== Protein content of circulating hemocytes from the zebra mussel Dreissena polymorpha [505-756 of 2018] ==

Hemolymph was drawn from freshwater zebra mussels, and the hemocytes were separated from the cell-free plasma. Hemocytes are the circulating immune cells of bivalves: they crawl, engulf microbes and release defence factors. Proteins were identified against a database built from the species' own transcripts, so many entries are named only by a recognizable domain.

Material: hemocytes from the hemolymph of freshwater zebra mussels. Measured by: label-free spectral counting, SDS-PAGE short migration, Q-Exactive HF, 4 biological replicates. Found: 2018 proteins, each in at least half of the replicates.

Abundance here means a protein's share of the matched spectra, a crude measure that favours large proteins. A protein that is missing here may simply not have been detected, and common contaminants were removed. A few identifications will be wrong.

505. DPMN_146025, DRBM domain-containing protein  0.044%
506. DPMN_095637, Reticulon-like protein  0.044%
507. DPMN_118685, Elongation factor Tu  0.044%
508. DPMN_030915, Growth factor receptor-bound protein 2  0.043%
509. DPMN_014978, Fructose-bisphosphate aldolase  0.043%
510. DPMN_036378, DUF4773 domain-containing protein  0.043%
511. DPMN_076934, Small ribosomal subunit protein eS19  0.043%
512. DPMN_109708, Fructose-1,6-bisphosphatase isozyme 2  0.043%
513. DPMN_027166, Mitochondrial dicarboxylate carrier  0.043%
514. DPMN_181883, RRM domain-containing protein  0.043%
515. DPMN_009494, Vacuolar protein sorting-associated protein 33A  0.043%
516. DPMN_112924, ATPase F1/V1/A1 complex alpha/beta subunit N-terminal domain-containing protein  0.042%
517. DPMN_146492, WSC domain-containing protein  0.042%
518. DPMN_060078, Vacuolar protein sorting-associated protein 41 homolog  0.042%
519. DPMN_109506, Uncharacterized protein  0.042%
520. DPMN_153624, Sushi, von Willebrand factor type A, EGF and pentraxin domain-containing protein 1  0.042%
521. DPMN_068051, Dedicator of cytokinesis 1  0.042%
522. DPMN_130006, Nicotinamide phosphoribosyltransferase  0.042%
523. DPMN_000426, glutathione transferase  0.042%
524. DPMN_129218, Large ribosomal subunit protein eL22  0.042%
525. DPMN_006173, Calponin-homology (CH) domain-containing protein  0.042%
526. DPMN_076445, Coatomer subunit delta  0.042%
527. DPMN_187919, Acyl-CoA dehydrogenase  0.042%
528. DPMN_008827, Mannosylglycerate hydrolase MGH1-like glycoside hydrolase domain-containing protein  0.042%
529. DPMN_181080, RRM domain-containing protein  0.042%
530. DPMN_175301, SAM-dependent MTase RsmB/NOP-type domain-containing protein  0.042%
531. DPMN_005434, non-specific serine/threonine protein kinase  0.041%
532. DPMN_109978, RRM domain-containing protein  0.041%
533. DPMN_140198, Large ribosomal subunit protein eL33  0.041%
534. DPMN_015307, NADH dehydrogenase [ubiquinone] 1 alpha subcomplex subunit 9, mitochondrial  0.041%
535. DPMN_015507, GTP-binding nuclear protein  0.041%
536. DPMN_181574, ADP-ribosylation factor-binding protein GGA1  0.041%
537. DPMN_108049, MD-2-related lipid-recognition domain-containing protein  0.041%
538. DPMN_126390, Purine nucleoside phosphorylase  0.041%
539. DPMN_183031, RRM domain-containing protein  0.041%
540. DPMN_033989, Large ribosomal subunit protein P2  0.041%
541. DPMN_179761, protein-tyrosine-phosphatase  0.04%
542. DPMN_024284, Inorganic pyrophosphatase  0.04%
543. DPMN_024297, 40S ribosomal protein S15a  0.04%
544. DPMN_120443, Dipeptidyl peptidase 1  0.04%
545. DPMN_093680, PPM-type phosphatase domain-containing protein  0.04%
546. DPMN_190685, Multifunctional fusion protein  0.04%
547. DPMN_087445, Galectin  0.04%
548. DPMN_109812, Uncharacterized protein  0.04%
549. DPMN_007351, Prohibitin  0.04%
550. DPMN_139283, TCTP domain-containing protein  0.04%
551. DPMN_134151, Arrestin C-terminal-like domain-containing protein  0.04%
552. DPMN_012763, UDP-N-acetylglucosamine diphosphorylase  0.04%
553. DPMN_011432, Peptidase A1 domain-containing protein  0.04%
554. DPMN_004161, RING-type E3 ubiquitin transferase  0.04%
555. DPMN_000796, Peptidase M20 dimerisation domain-containing protein  0.04%
556. DPMN_097140, Poly [ADP-ribose] polymerase  0.04%
557. DPMN_093923, K Homology domain-containing protein  0.04%
558. DPMN_166285, U5 small nuclear ribonucleoprotein 200 kDa helicase  0.04%
559. DPMN_074824, Vacuolar protein sorting-associated protein 16 homolog  0.04%
560. DPMN_033886, Reticulocalbin-3  0.04%
561. DPMN_111831, ATP-binding cassette sub-family E member 1  0.04%
562. DPMN_063662, RRM domain-containing protein  0.04%
563. DPMN_021261, TATA-binding protein interacting (TIP20) domain-containing protein  0.04%
564. DPMN_186670, Uncharacterized protein  0.039%
565. DPMN_170270, AB hydrolase-1 domain-containing protein  0.039%
566. DPMN_171158, Copine-3  0.039%
567. DPMN_115868, methylcrotonoyl-CoA carboxylase  0.039%
568. DPMN_116257, Heat shock 70 kDa protein  0.039%
569. DPMN_172961, Splicing factor 3B subunit 3  0.039%
570. DPMN_069916, EF-hand domain-containing protein  0.039%
571. DPMN_078870, Glycerol-3-phosphate dehydrogenase  0.039%
572. DPMN_055698, acetyl-CoA C-acetyltransferase  0.039%
573. DPMN_186673, Laminin G domain-containing protein  0.039%
574. DPMN_175637, Xaa-Pro dipeptidase  0.039%
575. DPMN_154559, Uncharacterized protein  0.039%
576. DPMN_036197, Myosin tail domain-containing protein  0.039%
577. DPMN_003895, EGF-like domain-containing protein  0.038%
578. DPMN_108013, arginine--tRNA ligase  0.038%
579. DPMN_117174, Phosphoglucomutase  0.038%
580. DPMN_061127, 1-phosphatidylinositol-5-phosphate 4-kinase  0.038%
581. DPMN_027313, Programmed cell death protein 4  0.038%
582. DPMN_026087, Uncharacterized protein  0.038%
583. DPMN_001207, type I protein arginine methyltransferase  0.038%
584. DPMN_044579, Uncharacterized protein  0.038%
585. DPMN_153994, RRM domain-containing protein  0.038%
586. DPMN_170240, Ras-related protein Rab-2A  0.038%
587. DPMN_176516, vesicle-fusing ATPase  0.038%
588. DPMN_138957, Profilin  0.038%
589. DPMN_107047, 40S ribosomal protein S15  0.038%
590. DPMN_029313, Chorein N-terminal domain-containing protein  0.038%
591. DPMN_099617, Uncharacterized protein  0.038%
592. DPMN_034282, Small ribosomal subunit protein uS4  0.038%
593. DPMN_095701, RRM domain-containing protein  0.038%
594. DPMN_001113, Plectin/eS10 N-terminal domain-containing protein  0.038%
595. DPMN_029311, Uncharacterized protein  0.038%
596. DPMN_005058, SLIT-ROBO Rho GTPase activating protein  0.038%
597. DPMN_180511, lysozyme  0.038%
598. DPMN_083120, Thioredoxin peroxidase  0.037%
599. DPMN_044911, Proteasome subunit alpha type  0.037%
600. DPMN_058426, Integrin beta  0.037%
601. DPMN_101474, C1q domain-containing protein  0.037%
602. DPMN_060103, Uncharacterized protein  0.037%
603. DPMN_138127, Transmembrane 9 superfamily member  0.037%
604. DPMN_090914, Actin  0.037%
605. DPMN_008037, AP-2 complex subunit alpha  0.037%
606. DPMN_027038, non-specific serine/threonine protein kinase  0.037%
607. DPMN_101876, VWFA domain-containing protein  0.037%
608. DPMN_118652, Cyclic nucleotide-binding domain-containing protein  0.036%
609. DPMN_088447, UTP--glucose-1-phosphate uridylyltransferase  0.036%
610. DPMN_088339, Enolase-phosphatase E1  0.036%
611. DPMN_037043, Calcium/calmodulin-dependent protein kinase II association-domain domain-containing protein  0.036%
612. DPMN_040898, 26S proteasome non-ATPase regulatory subunit 13  0.036%
613. DPMN_069290, Large ribosomal subunit protein uL5  0.036%
614. DPMN_057838, Carboxypeptidase  0.036%
615. DPMN_165304, Superoxide dismutase copper/zinc binding domain-containing protein  0.036%
616. DPMN_042143, Catalase  0.036%
617. DPMN_164092, Aspartate aminotransferase  0.036%
618. DPMN_118369, Uncharacterized protein  0.036%
619. DPMN_115269, Large ribosomal subunit protein uL6  0.036%
620. DPMN_004024, Proteasome subunit alpha type  0.036%
621. DPMN_018825, Uncharacterized protein  0.036%
622. DPMN_089034, Achaete scute target 1  0.036%
623. DPMN_100593, TROVE domain-containing protein  0.035%
624. DPMN_101285, Dihydrolipoyllysine-residue succinyltransferase component of 2-oxoglutarate dehydrogenase complex, mitochondrial  0.035%
625. DPMN_015319, V-type proton ATPase subunit C  0.035%
626. DPMN_031729, Peptidase M24 domain-containing protein  0.035%
627. DPMN_115879, K Homology domain-containing protein  0.035%
628. DPMN_177034, peptidylprolyl isomerase  0.035%
629. DPMN_129873, Fibrinogen C-terminal domain-containing protein  0.035%
630. DPMN_164379, Cytosolic purine 5'-nucleotidase  0.035%
631. DPMN_102110, Uncharacterized protein  0.035%
632. DPMN_035140, Cytochrome P450  0.035%
633. DPMN_059123, Uncharacterized protein  0.035%
634. DPMN_107316, Large ribosomal subunit protein eL21  0.035%
635. DPMN_055376, Nuclear migration protein nudC  0.035%
636. DPMN_139111, Uncharacterized protein  0.035%
637. DPMN_147545, RRM domain-containing protein  0.034%
638. DPMN_070540, MARVEL domain-containing protein  0.034%
639. DPMN_006175, Calponin-homology (CH) domain-containing protein  0.034%
640. DPMN_160642, t-SNARE coiled-coil homology domain-containing protein  0.034%
641. DPMN_115148, Vacuolar protein sorting-associated protein 11 homolog  0.034%
642. DPMN_093928, Proteasome subunit alpha type  0.034%
643. DPMN_075647, RRM domain-containing protein  0.034%
644. DPMN_034280, Small ribosomal subunit protein uS4  0.034%
645. DPMN_157902, LIM zinc-binding domain-containing protein  0.034%
646. DPMN_171106, VWFA domain-containing protein  0.034%
647. DPMN_100244, Oxysterol-binding protein  0.034%
648. DPMN_066707, Phosphotransferase  0.034%
649. DPMN_154542, Sulfotransferase domain-containing protein  0.034%
650. DPMN_013072, Superoxide dismutase  0.034%
651. DPMN_015673, Hydroxylamine reductase  0.034%
652. DPMN_099624, Uncharacterized protein  0.034%
653. DPMN_025473, Serine/threonine-protein phosphatase  0.034%
654. DPMN_008509, Adapter molecule Crk  0.033%
655. DPMN_042836, Superoxide dismutase  0.033%
656. DPMN_186528, Uncharacterized protein  0.033%
657. DPMN_100112, Isocitrate dehydrogenase  0.033%
658. DPMN_188718, 40S ribosomal protein S26  0.033%
659. DPMN_067195, Fibrinogen C-terminal domain-containing protein  0.033%
660. DPMN_063957, Small ribosomal subunit protein uS10  0.033%
661. DPMN_177083, Phosphatidylinositol-glycan-specific phospholipase D  0.033%
662. DPMN_187688, Protein argonaute-1  0.033%
663. DPMN_118691, Uncharacterized protein  0.033%
664. DPMN_110414, H15 domain-containing protein  0.032%
665. DPMN_026949, V-type proton ATPase subunit a  0.032%
666. DPMN_099351, Glycosyl hydrolase family 13 catalytic domain-containing protein  0.032%
667. DPMN_105258, RRM domain-containing protein  0.032%
668. DPMN_174104, Chromo domain-containing protein  0.032%
669. DPMN_062230, Apple domain-containing protein  0.032%
670. DPMN_013024, Serine/threonine-protein phosphatase 6 regulatory subunit 3  0.032%
671. DPMN_141813, long-chain-fatty-acid--CoA ligase  0.032%
672. DPMN_060387, tRNA-binding domain-containing protein  0.032%
673. DPMN_026831, Histone H2A  0.032%
674. DPMN_000925, 60S ribosomal protein L32  0.032%
675. DPMN_005057, SLIT-ROBO Rho GTPase activating protein  0.032%
676. DPMN_191085, Cytochrome P450  0.032%
677. DPMN_089062, SHSP domain-containing protein  0.032%
678. DPMN_061345, EF-hand domain-containing protein  0.032%
679. DPMN_193545, Spectrin alpha chain  0.032%
680. DPMN_055315, Large ribosomal subunit protein eL24  0.032%
681. DPMN_071400, AAA+ ATPase domain-containing protein  0.032%
682. DPMN_014595, Fructose-bisphosphate aldolase  0.032%
683. DPMN_021154, Cathepsin B-like cysteine proteinase  0.032%
684. DPMN_035546, Caspase family p20 domain-containing protein  0.032%
685. DPMN_066705, Phosphotransferase  0.032%
686. DPMN_168460, protein-tyrosine-phosphatase  0.032%
687. DPMN_059928, small monomeric GTPase  0.032%
688. DPMN_021458, Prolyl endopeptidase  0.032%
689. DPMN_054668, Cornifelin  0.032%
690. DPMN_127219, Galectin  0.032%
691. DPMN_112920, ATPase F1/V1/A1 complex alpha/beta subunit nucleotide-binding domain-containing protein  0.032%
692. DPMN_169920, 26S proteasome non-ATPase regulatory subunit 7  0.032%
693. DPMN_093307, Dynein heavy chain, cytoplasmic  0.032%
694. DPMN_101644, Uncharacterized protein  0.032%
695. DPMN_122197, LEM domain-containing protein  0.032%
696. DPMN_149556, Cytochrome c domain-containing protein  0.032%
697. DPMN_115292, Uncharacterized protein  0.031%
698. DPMN_078907, Major facilitator superfamily (MFS) profile domain-containing protein  0.031%
699. DPMN_063759, Dipeptidase  0.031%
700. DPMN_092292, Vacuolar protein sorting-associated protein 35  0.031%
701. DPMN_025947, P-type domain-containing protein  0.031%
702. DPMN_110371, TROVE domain-containing protein  0.031%
703. DPMN_086920, Aldose 1-epimerase  0.031%
704. DPMN_128977, RNA helicase  0.031%
705. DPMN_107826, Uncharacterized protein  0.031%
706. DPMN_123724, Tetraspanin  0.031%
707. DPMN_021443, FAD-dependent oxidoreductase 2 FAD-binding domain-containing protein  0.031%
708. DPMN_065497, Formimidoyltransferase-cyclodeaminase  0.031%
709. DPMN_187403, SCP domain-containing protein  0.031%
710. DPMN_034736, Uncharacterized protein  0.031%
711. DPMN_177098, Eukaryotic translation initiation factor 3 subunit E  0.03%
712. DPMN_053315, Tyrosine--tRNA ligase  0.03%
713. DPMN_037781, Uncharacterized protein  0.03%
714. DPMN_014610, Heat shock 70 kDa protein 12A  0.03%
715. DPMN_149511, Protein disulfide-isomerase  0.03%
716. DPMN_175739, CYTH domain-containing protein  0.03%
717. DPMN_078479, Glycerol-3-phosphate dehydrogenase  0.03%
718. DPMN_042806, Pyruvate carboxyltransferase domain-containing protein  0.03%
719. DPMN_113388, Eukaryotic translation initiation factor 3 subunit F  0.03%
720. DPMN_035212, Uncharacterized protein  0.03%
721. DPMN_087679, STI1/HOP DP domain-containing protein  0.03%
722. DPMN_141153, ubiquitinyl hydrolase 1  0.03%
723. DPMN_129770, non-specific serine/threonine protein kinase  0.03%
724. DPMN_150876, RNA helicase  0.03%
725. DPMN_170265, Cytosol aminopeptidase domain-containing protein  0.03%
726. DPMN_092278, Transglutaminase-like domain-containing protein  0.03%
727. DPMN_064641, 60S ribosomal protein L27  0.03%
728. DPMN_054881, Protein-tyrosine-phosphatase  0.03%
729. DPMN_004072, Glutathione S-transferase  0.03%
730. DPMN_101636, Uncharacterized protein  0.03%
731. DPMN_096311, RHD domain-containing protein  0.028%
732. DPMN_168083, Transcription elongation regulator 1  0.028%
733. DPMN_092020, Major facilitator superfamily (MFS) profile domain-containing protein  0.028%
734. DPMN_029945, glutamine--fructose-6-phosphate transaminase (isomerizing)  0.028%
735. DPMN_099605, Uncharacterized protein  0.028%
736. DPMN_017319, Sema domain-containing protein  0.028%
737. DPMN_004528, UspA domain-containing protein  0.028%
738. DPMN_011321, Huntingtin interacting protein 1  0.028%
739. DPMN_119604, Signal peptidase complex subunit 1  0.028%
740. DPMN_079627, 40S ribosomal protein S25  0.028%
741. DPMN_111795, Actin-related protein 2/3 complex subunit 5  0.028%
742. DPMN_187031, NTR domain-containing protein  0.028%
743. DPMN_115484, STI1 domain-containing protein  0.028%
744. DPMN_067418, G protein-coupled receptor kinase  0.028%
745. DPMN_068947, DNA replication licensing factor MCM3  0.028%
746. DPMN_183171, ATPase V1 complex subunit H C-terminal domain-containing protein  0.028%
747. DPMN_104258, Mitochondria-eating protein  0.028%
748. DPMN_096078, Serine/threonine protein phosphatase 2A regulatory subunit  0.028%
749. DPMN_183033, RRM domain-containing protein  0.028%
750. DPMN_056755, Glucosidase 2 subunit beta  0.028%
751. DPMN_025743, Signal recognition particle subunit SRP68  0.028%
752. DPMN_094734, Small nuclear ribonucleoprotein Sm D2  0.028%
753. DPMN_134783, Uncharacterized protein  0.028%
754. DPMN_022731, 40S ribosomal protein S8  0.028%
755. DPMN_036254, Large ribosomal subunit protein eL38  0.028%
756. DPMN_185847, Protein quiver  0.027%